## Calcium binding protein P22, isoform CRA_a (CHP) in Homo sapiens

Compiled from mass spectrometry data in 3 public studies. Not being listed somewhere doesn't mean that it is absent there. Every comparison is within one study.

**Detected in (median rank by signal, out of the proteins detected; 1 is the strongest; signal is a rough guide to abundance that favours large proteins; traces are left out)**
craniopharyngioma | rank 1000 of 5300 (1 study)
T24 cells | rank 2400 of 5700 (1 study)
coronary artery smooth muscle cells | rank 2000 of 3400 (1 study)